# Escherichia coli fur (Ferric uptake regulation protein) [P0A9A9]

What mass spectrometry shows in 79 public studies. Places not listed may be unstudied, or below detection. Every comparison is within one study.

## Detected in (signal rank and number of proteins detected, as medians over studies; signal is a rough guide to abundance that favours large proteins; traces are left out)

- cultured cells (Escherichia coli with Escherichia phage hildybeyeler)	no. 290 of 2400 (1 study)
- biofilm	no. 300 of 2100 (2 studies, 270 to 330)
- adhered cells	no. 280 of 1000 (1 study)
- cultured cells (Escherichia coli with Escherichia virus T7)	no. 470 of 2700 (1 study)
- cultured cells	no. 410 of 1600 (68 studies, middle half 310 to 520)
- cultured cells (Escherichia coli with Piromyces finnis)	no. 420 of 1600 (1 study)
- cultured cells (Escherichia coli with Eggerthella lenta)	no. 430 of 1300 (1 study)
- SNU-C5 cells (Homo sapiens with Escherichia coli)	no. 6100 of 9100 (1 study)

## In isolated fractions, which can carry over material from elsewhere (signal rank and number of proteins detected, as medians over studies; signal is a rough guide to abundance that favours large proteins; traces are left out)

- cultured cells, extracellular vesicles	no. 140 of 750 (1 study)
- cultured cells, soluble high molecular weight fraction	no. 330 of 1800 (1 study)
- culture medium (Escherichia phage lambda with Escherichia coli)	no. 300 of 1500 (1 study)
- cultured cells, soluble fraction	no. 410 of 2100 (1 study)
- cultured cells, insoluble fraction	no. 450 of 2000 (2 studies, 420 to 480)

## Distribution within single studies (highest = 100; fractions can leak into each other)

- fractions of cultured cells: Tris-soluble fraction 100

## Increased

- Escherichia coli K-12 cells growing in LB; 90 min outgrowth vs stationary phase (0 min): 1.6× (n=2)
- extraintestinal pathogenic Escherichia coli strain UTI89 grown in LB to mid-log phase; miaA deletion vs wild type: 1.7× (n=3)
- Escherichia coli K-12 MG1655 cultures in minimal medium; 0.95 mM glyphosate from start (chronic) vs vehicle control: 1.7× (n=3)
- engineered formatotrophic Escherichia coli K4 strains carrying the mevalonate pathway plasmid; evolved K4Me2 vs K4e parental strain, during mevalonate production: 1.5× (n=4)
- engineered E. coli strain MX203 cultures; 0.05 mM IPTG vs no IPTG, phaB plasmid: 2.3× (n=3)
- engineered E. coli strain MX203 cultures; 0.5 mM IPTG vs no IPTG, phaB plasmid: 3.1× (n=3)
- human SNU-C5 colorectal cancer cells; EPEC-1 infection (2 h) vs uninfected: 41× (n=2)
- human SNU-C5 colorectal cancer cells; EPEC-2 infection (2 h) vs uninfected: 33× (n=2)
- human SNU-C5 colorectal cancer cells; EPEC-1 TirAA infection (2 h) vs uninfected: 51× (n=2)

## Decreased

- Escherichia coli W3110 Δrha cells carrying a rhamnose-inducible expression vector, grown in LB; periplasmic hGH production (DsbA signal peptide) vs empty vector: 1.6× (n=3)
- Escherichia coli W3110 Δrha cells carrying a rhamnose-inducible expression vector, grown in LB; periplasmic hGH production (OmpA signal peptide) vs empty vector: 2.4× (n=3)
- Escherichia coli W3110 Δrha cells carrying a rhamnose-inducible expression vector, grown in LB; periplasmic hGH production (PhoA signal peptide) vs empty vector: 3.8× (n=3)
- uropathogenic Escherichia coli CFT073 cells grown in MOPS glucose minimal medium; fur deletion vs wild type, anaerobic growth: 2700× (n=3)
- uropathogenic Escherichia coli CFT073 cells grown in MOPS glucose minimal medium; fur ryhB double deletion vs wild type, anaerobic growth: 3000× (n=3)
- uropathogenic Escherichia coli CFT073 cells grown in MOPS glucose minimal medium; fur ryhB double deletion vs wild type, aerobic growth: 3600× (n=3)
- Escherichia coli K-12 MG1655 cells grown in MOPS glucose minimal medium; fur ryhB double deletion vs wild type, anaerobic growth: quantified only in WT anaerobic (n=3); this study has 2 more such comparisons
- Escherichia coli K-12 MG1655 cultures; 5x rnpA49 amplification vs rnpA49 parent, both at 40 C: 1.3× (n=2)

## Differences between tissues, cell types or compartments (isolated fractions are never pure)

- Escherichia coli K-12 MG1655 cells grown in LB to early stationary phase; Tris/Triton X-100-soluble fraction vs Tris-soluble fraction: quantified only in Tris-soluble (n=3)
- Escherichia coli cultured cells; outer membrane vesicles vs parent whole bacteria: 2.1× higher (n=3)